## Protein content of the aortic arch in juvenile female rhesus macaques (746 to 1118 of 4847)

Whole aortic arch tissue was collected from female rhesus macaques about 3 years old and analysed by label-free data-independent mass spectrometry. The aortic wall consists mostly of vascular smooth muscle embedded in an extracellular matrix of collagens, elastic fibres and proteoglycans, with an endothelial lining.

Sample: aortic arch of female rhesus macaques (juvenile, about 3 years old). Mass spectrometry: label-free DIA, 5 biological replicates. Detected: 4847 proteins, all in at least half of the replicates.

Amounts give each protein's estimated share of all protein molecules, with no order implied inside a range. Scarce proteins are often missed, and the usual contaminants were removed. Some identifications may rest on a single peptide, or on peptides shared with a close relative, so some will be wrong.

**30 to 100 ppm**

| Id | Protein name |
| --- | --- |
| A0A0H4LHJ3 | Immunglobulin light chain variable region |
| A0A0H4LJP2 | Immunglobulin light chain variable region |
| A0A0H4LVA9 | Immunglobulin light chain variable region |
| A0A1D5Q088 |  |
| A0A1D5Q0P6 |  |
| A0A1D5Q2C4 |  |
| A0A1D5Q2R6 | Purine rich element binding protein A |
| A0A1D5Q4G7 |  |
| A0A1D5Q6N4 |  |
| A0A1D5Q6P8 | Ig-like domain-containing protein |
| A0A1D5Q855 |  |
| A0A1D5Q933 |  |
| A0A1D5Q9A9 |  |
| A0A1D5Q9M8 |  |
| A0A1D5Q9Z0 |  |
| A0A1D5QAA8 |  |
| A0A1D5QB27 |  |
| A0A1D5QBY1 |  |
| A0A1D5QCN4 |  |
| A0A1D5QCV8 |  |
| A0A1D5QD87 |  |
| A0A1D5QDL5 |  |
| A0A1D5QEI2 |  |
| A0A1D5QEL7 |  |
| A0A1D5QEU0 |  |
| A0A1D5QF56 |  |
| A0A1D5QKD3 |  |
| A0A1D5QLC1 |  |
| A0A1D5QLQ2 |  |
| A0A1D5QMG1 |  |
| A0A1D5QN88 |  |
| A0A1D5QNC7 |  |
| A0A1D5QNX0 | Small ribosomal subunit protein eS17 |
| A0A1D5QST3 |  |
| A0A1D5QU77 |  |
| A0A1D5QUZ8 |  |
| A0A1D5QV29 |  |
| A0A1D5QVT5 |  |
| A0A1D5QWP0 |  |
| A0A1D5QYW6 |  |
| A0A1D5R0P8 |  |
| A0A1D5R0S2 |  |
| A0A1D5R1M9 | S-phase kinase-associated protein 1 |
| A0A1D5R8D1 |  |
| A0A1D5R8E2 |  |
| A0A1D5R9A4 |  |
| A0A1D5R9T9 |  |
| A0A1D5RBE4 |  |
| A0A1D5RBF7 |  |
| A0A1D5RBG8 |  |
| A0A1D5RBQ9 |  |
| A0A1D5RDG0 |  |
| A0A1D5RFU5 |  |
| A0A1D5RH63 |  |
| A0A1D5RI32 |  |
| A0A1D5RIU6 |  |
| A0A1D5RJA3 |  |
| A0A1D5RJA5 |  |
| A0A1D5RJI4 |  |
| A0A1D5RKP9 |  |
| A0A1D5RL54 |  |
| ABHD14B | Putative protein-lysine deacylase ABHD14B |
| ACADVL | Very long-chain specific acyl-CoA dehydrogenase, mitochondrial |
| ACO2 | Aconitate hydratase, mitochondrial |
| ACOT4 | palmitoyl-CoA hydrolase |
| ADIC | Complement C1q subcomponent subunit A |
| AFM | Afamin |
| AHNAK2 | Protein AHNAK2 |
| AK3 | Adenylate kinase 3 |
| AKR1A1 | Aldo-keto reductase family 1 member A1 |
| ALDH6A1 | Methylmalonate-semialdehyde/malonate-semialdehyde dehydrogenase [acylating], mitochondrial |
| ALOX15 | Arachidonate 15-lipoxygenase |
| AP2B1 | AP complex subunit beta |
| AP2M1 | AP-2 complex subunit mu |
| AP2S1 | AP-2 complex subunit sigma |
| APEH | Acylamino-acid-releasing enzyme |
| APMAP | Adipocyte plasma membrane-associated protein |
| APOB | Apolipoprotein B-100 |
| APOC1B | Apolipoprotein C-I, basic form |
| APPL1 | DCC-interacting protein 13-alpha |
| ARHGEF6 | Rho guanine nucleotide exchange factor 6 |
| ARL6IP1 | 40S ribosomal protein S15a |
| ATL3 | Atlastin GTPase 3 |
| ATP1A1 | Sodium/potassium-transporting ATPase subunit alpha |
| ATP2B4 | Calcium-transporting ATPase |
| ATP5MF | Pentatricopeptide repeat-containing protein 1, mitochondrial |
| C2 | Complement C2 |
| C8B | Complement component C8 beta chain |
| CA1 | Carbonic anhydrase |
| CA2 | Carbonic anhydrase |
| CACNA2D1 | Voltage-dependent calcium channel subunit alpha-2/delta-1 |
| CARHSP1 | Calcium-regulated heat-stable protein 1 |
| CAV2 | Caveolin |
| CCN3 | CCN family member 3 |
| CCT5 | T-complex protein 1 subunit epsilon |
| CD151 | Tetraspanin |
| CD200 | OX-2 membrane glycoprotein |
| CDC37 | Hsp90 co-chaperone Cdc37 |
| CDH13 | Cadherin-13 |
| CEPT1 | Choline/ethanolaminephosphotransferase 1 |
| CLTCL1 | Clathrin heavy chain |
| CMA1 | Chymase |
| CMBL | Carboxymethylenebutenolidase homolog |
| COPB1 | Coatomer subunit beta |
| COPS4 | COP9 signalosome complex subunit 4 |
| COX6B1 | Cytochrome c oxidase subunit 6B1 |
| CP | Ceruloplasmin |
| CPA3 | Carboxypeptidase A3 |
| CPNE3 | Copine-3 |
| CPNE8 | Copine 8 |
| CRK | Adapter molecule crk |
| CRMP1 | Dihydropyrimidinase-related protein 1 |
| CSPG4 | Chondroitin sulfate proteoglycan 4 |
| CSRP2 | Cysteine and glycine-rich protein 2 |
| CST3 | Cystatin-C |
| CYB5B | Cytochrome b5 type B |
| DARS1 | Aspartate--tRNA ligase, cytoplasmic |
| DCTN1 | Dynactin subunit 1 |
| DCTN3 | Dynactin subunit 3 |
| DCXR | L-xylulose reductase |
| DDX1 | ATP-dependent RNA helicase |
| DHX9 | ATP-dependent RNA helicase A |
| DIAPH2 | Diaphanous related formin 2 |
| DLAT | Dihydrolipoamide acetyltransferase component of pyruvate dehydrogenase complex |
| DNAJB4 | DnaJ heat shock protein family (Hsp40) member B4 |
| DNM1L | Dynamin-1-like protein |
| DNM2 | Dynamin-2 |
| DNPEP | Aspartyl aminopeptidase |
| DTNA | Dystrobrevin |
| EFEMP2 | EGF-containing fibulin-like extracellular matrix protein 2 |
| EGK_01088 | ATP synthase subunit b |
| EGK_01830 | Complement factor H |
| EGK_02217 | Laminin subunit alpha-5 |
| EGK_02919 | NIPSNAP domain-containing protein |
| EGK_03765 | Integrin alpha-7 |
| EGK_04078 | Leukotriene A(4) hydrolase |
| EGK_07387 | Tenascin |
| EGK_09570 | Rho-associated protein kinase 1 |
| EGK_09812 | Basigin |
| EGK_09942 | Perilipin-4 |
| EGK_09989 | Far upstream element-binding protein 2 |
| EGK_10250 | Peptidoglycan recognition protein 2 |
| EGK_10759 | Vasodilator-stimulated phosphoprotein |
| EGK_10893 | Reticulocalbin-3 |
| EGK_11564 | Inter-alpha-trypsin inhibitor heavy chain 4 |
| EGK_12180 | Sushi domain containing 5 |
| EGK_13188 | Protein KNP-I |
| EGK_13264 | Carbonyl reductase (NADPH) |
| EGK_14010 | 26S proteasome regulatory subunit 7 |
| EGK_15643 | Phosphopentomutase |
| EGK_17842 | Protein unc-45 homolog A |
| EGK_19911 | Retinol-binding protein 4 |
| EGK_20210 | Enoyl-CoA hydratase, mitochondrial |
| EIF2S1 | Eukaryotic translation initiation factor 2 subunit 1 |
| EIF4A2 | RNA helicase |
| EIF6 | Eukaryotic translation initiation factor 6 |
| ELAVL1 | ELAV-like protein |
| EMILIN2 | EMILIN-2 |
| ENAH | Protein enabled homolog |
| ERICH3 | Quinone oxidoreductase |
| ESYT2 | Extended synaptotagmin-2 |
| ETFA | Electron transfer flavoprotein subunit alpha |
| ETHE1 | Persulfide dioxygenase ETHE1, mitochondrial |
| F6PUT7 |  |
| F6QL03 |  |
| F6R3N5 |  |
| F6R8C7 |  |
| F6RW81 |  |
| F6SHW5 |  |
| F6VSH3 |  |
| F6W0F3 | Large ribosomal subunit protein eL34 |
| F6WHL1 |  |
| F6WIP3 |  |
| F6XR95 |  |
| F6Z534 |  |
| F7AUM4 |  |
| F7DV12 |  |
| F7E891 |  |
| F7FNK7 | 40S ribosomal protein S25 |
| F7FQN1 |  |
| F7G580 |  |
| F7G702 |  |
| F7GX08 |  |
| F7GXQ7 |  |
| F7H8A9 |  |
| F7HAK4 |  |
| F7HHF9 | 26S proteasome regulatory subunit 4 |
| F7HUG3 |  |
| FABP5 | Fatty acid binding protein 5 |
| FAH | Fumarylacetoacetase |
| FBLL1 | Fibrillarin like 1 |
| FIS1 | Claudin |
| FKBP1A | peptidylprolyl isomerase |
| FKBP2 | peptidylprolyl isomerase |
| FLII | Protein flightless-1 homolog |
| FLOT1 | Flotillin |
| FSCN1 | Fascin |
| FUBP1 | Far upstream element-binding protein 1 |
| G6PD | Glucose-6-phosphate 1-dehydrogenase |
| G7MS41 |  |
| G7N6T5 |  |
| GALK1 | Galactokinase |
| GAPDHS | Glyceraldehyde-3-phosphate dehydrogenase |
| GEMIN4 | Gem nuclear organelle associated protein 4 |
| GLRX | Glutaredoxin-1 |
| GNB4 | G protein subunit beta 4 |
| GOT1 | Aspartate aminotransferase |
| GPD1L | Glycerol-3-phosphate dehydrogenase [NAD(+)] |
| GPX4 | Glutathione peroxidase |
| GRB2 | Growth factor receptor-bound protein 2 |
| GRHPR | Glyoxylate reductase/hydroxypyruvate reductase |
| GSS | Glutathione synthetase |
| H1-5 | H1.5 linker histone, cluster member |
| H2AC20 | Histone H2A |
| H9EV60 |  |
| H9H423 |  |
| HACD2 | Very-long-chain (3R)-3-hydroxyacyl-CoA dehydratase |
| HADH | Hydroxyacyl-coenzyme A dehydrogenase, mitochondrial |
| HAGH | Hydroxyacylglutathione hydrolase, mitochondrial |
| HAMP | Hepcidin antimicrobial peptide |
| HARS1 | Histidine--tRNA ligase, cytoplasmic |
| HCLS1 | Hematopoietic lineage cell-specific protein |
| HDHD2 | Haloacid dehalogenase-like hydrolase domain-containing protein 2 |
| HEBP1 | Heme-binding protein 1 |
| HIST1H4H | Histone H4 |
| HK2 | Hexokinase-2 |
| HM13 | Histocompatibility minor 13 |
| HNMT | Histamine N-methyltransferase |
| HNRNPM | Heterogeneous nuclear ribonucleoprotein M |
| HP1BP3 | Heterochromatin protein 1-binding protein 3 |
| HSPA1A | Heat shock 70 kDa protein 1A/1B |
| HSPG2 | Basement membrane-specific heparan sulfate proteoglycan core protein |
| I2CYU9 |  |
| ILF3 | Interleukin enhancer binding factor 3 |
| IMMT | MICOS complex subunit MIC60 |
| ISYNA1 | Inositol-3-phosphate synthase 1 |
| ITGA3 | Integrin subunit alpha 3 |
| ITIH1 | Inter-alpha-trypsin inhibitor heavy chain H1 |
| ITLN1 | Intelectin 1 |
| KIF5B | Kinesin-like protein |
| KNG1 | Kininogen 1 |
| KRAS | small monomeric GTPase |
| LAMA4 | Laminin subunit alpha-4 |
| LGALS3BP | Galectin-3-binding protein |
| LMAN2 | Lectin, mannose binding 2 |
| LOC100425930 | Tryptase delta 1 |
| LOC114669765 | Sulfotransferase |
| LOC714001 | Histone H2B |
| LSM7 | U6 snRNA-associated Sm-like protein LSm7 |
| LTBP1 | Latent-transforming growth factor beta-binding protein 1 |
| LYPLA1 | Acyl-protein thioesterase 1 |
| MAP2 | Microtubule-associated protein |
| MAPK3 | Mitogen-activated protein kinase |
| MARC2 | Mitochondrial amidoxime reducing component 2 |
| MAT2A | S-adenosylmethionine synthase |
| MBNL1 | Muscleblind like splicing regulator 1 |
| ME1 | Malic enzyme |
| MSRB3 | Peptide-methionine (R)-S-oxide reductase |
| MTHFD1 | C-1-tetrahydrofolate synthase, cytoplasmic |
| NAPA | Alpha-soluble NSF attachment protein |
| NAPRT | Nicotinate phosphoribosyltransferase |
| NDUFA2 | NADH dehydrogenase [ubiquinone] 1 alpha subcomplex subunit 2 |
| NDUFA4 | Cytochrome c oxidase subunit NDUFA4 |
| NDUFV1 | NADH dehydrogenase [ubiquinone] flavoprotein 1, mitochondrial |
| NMT1 | Glycylpeptide N-tetradecanoyltransferase |
| NPTN | Neuroplastin |
| NQO1 | NAD(P)H dehydrogenase [quinone] 1 |
| OAT | Ornithine aminotransferase |
| OGDHL | 2-oxoglutarate dehydrogenase-like, mitochondrial |
| OPA3 | Optic atrophy 3 protein isoform b |
| OXSR1 | Serine/threonine-protein kinase OSR1 |
| P2RX1 | P2X purinoceptor |
| PAFAH1B1 | Platelet-activating factor acetylhydrolase IB subunit alpha |
| PAFAH1B2 | Platelet-activating factor acetylhydrolase IB subunit alpha2 |
| PAICS | Bifunctional phosphoribosylaminoimidazole carboxylase/phosphoribosylaminoimidazole succinocarboxamide synthetase |
| PAWR | Pro-apoptotic WT1 regulator |
| PCYOX1 | Prenylcysteine oxidase 1 |
| PDAP1 | PDGFA associated protein 1 |
| PDCD5 | Programmed cell death protein 5 |
| PEA15 | Astrocytic phosphoprotein PEA-15 |
| PFN2 | Profilin |
| PGD | 6-phosphogluconate dehydrogenase, decarboxylating |
| PGLYRP2 | Peptidoglycan recognition protein 2 |
| PGRMC2 | Membrane-associated progesterone receptor component 2 |
| PIN1 | Peptidyl-prolyl cis-trans isomerase |
| PKLR | Pyruvate kinase |
| PLCD1 | Phosphoinositide phospholipase C |
| PODN | Podocan |
| POLR2A | DNA-directed RNA polymerase subunit |
| PPA1 | Inorganic pyrophosphatase |
| PPP1R8 | Syntaxin-12 |
| PREP | Prolyl endopeptidase |
| PRKCSH | Glucosidase 2 subunit beta |
| PRKG1 | cGMP-dependent protein kinase |
| PRPF19 | Pre-mRNA-processing factor 19 |
| PRPS1 | Ribose-phosphate pyrophosphokinase 1 |
| PSMA1 | Proteasome subunit alpha type |
| PSMA3 | Proteasome subunit alpha type |
| PSMA4 | Proteasome subunit alpha type |
| PSMB2 | Proteasome subunit beta |
| PSMC4 | 26S proteasome regulatory subunit 6B |
| PSMC5 | 26S proteasome regulatory subunit 8 |
| PSME1 | Proteasome activator complex subunit 1 |
| PTGDS | Prostaglandin-H2 D-isomerase |
| QDPR | Dihydropteridine reductase |
| RAB21 | Ras-related protein Rab-21 |
| RBBP9 | Serine hydrolase RBBP9 |
| RBP1 | Retinol binding protein 1 |
| RNASE4 | Ribonuclease 4 |
| ROCK2 | Rho-associated protein kinase |
| RPL10 | Ribosomal protein L10 |
| RPL23 | Large ribosomal subunit protein uL14 |
| RPL32 | Ribosomal protein L32 |
| RPL35 | Large ribosomal subunit protein uL29 |
| RPL4 | Large ribosomal subunit protein uL4 |
| RPL5 | Large ribosomal subunit protein uL18 |
| RPL8 | Large ribosomal subunit protein uL2 |
| RPS11 | Small ribosomal subunit protein uS17 |
| RPS16 | Small ribosomal subunit protein uS9 |
| RPS19 | Small ribosomal subunit protein eS19 |
| SAMM50 | SAMM50 sorting and assembly machinery component |
| SARS1 | Serine--tRNA ligase, cytoplasmic |
| SCCPDH | Saccharopine dehydrogenase-like oxidoreductase |
| SCRN1 | Secernin-1 isoform a |
| SEC23A | Protein transport protein SEC23 |
| SEC31A | Protein transport protein Sec31A |
| SEPTIN10 | Septin 10 |
| SERPINB1 | Leukocyte elastase inhibitor |
| SERPINB9 | Serpin B9 |
| SERPIND1 | Heparin cofactor 2 |
| SERPINF2 | Serpin family F member 2 |
| SFXN3 | Sidoreflexin |
| SGCE | Epsilon-sarcoglycan |
| SLC25A1 | Tricarboxylate transport protein, mitochondrial |
| SNRPD2 | Small nuclear ribonucleoprotein Sm D2 |
| SNRPD3 | Small nuclear ribonucleoprotein Sm D3 |
| SNTA1 | Alpha-1-syntrophin |
| SNTB2 | Beta-2-syntrophin |
| SNX18 | Sorting nexin 18 |
| SNX2 | Sorting nexin-2 |
| SNX9 | Sorting nexin |
| SOST | Sclerostin |
| SPARCL1 | SPARC-like protein 1 |
| SRP14 | Signal recognition particle 14 kDa protein |
| SRP9 | Signal recognition particle 9 kDa protein |
| SSH3 | protein-serine/threonine phosphatase |
| SSR1 | Translocon-associated protein subunit alpha |
| STK11 | ATP synthase F(1) complex subunit delta, mitochondrial |
| STRBP | Spermatid perinuclear RNA-binding protein |
| STX7 | Syntaxin-7 |
| SUCLG1 | Succinate--CoA ligase [ADP/GDP-forming] subunit alpha, mitochondrial |
| SURF4 | Surfeit locus protein 4 |
| TBCK | TBC1 domain containing kinase |
| TF | Serotransferrin |
| TMOD1 | Tropomodulin 1 |
| TMPO | Thymopoietin |
| TRIM72 | RNA-binding protein FUS |
| TRIP6 | Thyroid hormone receptor interactor 6 |
| TUBA4A | Tubulin alpha chain |
| TUFM | Elongation factor Tu |
| TWF1 | Twinfilin-1 |
| TXNDC17 | Thioredoxin domain-containing protein 17 |
| TXNDC5 | Thioredoxin domain-containing protein 5 |
| U2AF2 | Splicing factor U2AF subunit |
| UQCRC2 | Ubiquinol-cytochrome c reductase core protein II |
| UQCRQ | Cytochrome b-c1 complex subunit 8 |
| USP14 | Ubiquitin carboxyl-terminal hydrolase |
| VAPB | VAMP associated protein B and C |
| VPS24 | Charged multivesicular body protein 3 isoform 1 |
| VPS26A | VPS26, retromer complex component A |
| VWA5A | von Willebrand factor A domain-containing protein 5A |
| WIPF1 | WAS/WASL interacting protein family member 1 |
| YWHAQ | 14-3-3 protein theta |